Felis catus Serpin family F member 2 (SERPINF2) [M3W5N0]

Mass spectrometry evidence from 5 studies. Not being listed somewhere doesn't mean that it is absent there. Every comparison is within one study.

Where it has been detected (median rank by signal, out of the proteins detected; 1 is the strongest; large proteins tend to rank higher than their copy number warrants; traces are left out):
• blood serum: rank 58 of 860 (2 studies, 55 to 62)
• connective tissue: rank 140 of 1800 (1 study)
• urine: rank 95 of 200 (1 study)
• renal medulla: rank 600 of 2400 (1 study)
• renal cortex: rank 1300 of 2600 (1 study)
• skeletal muscle: rank 1200 of 2100 (1 study)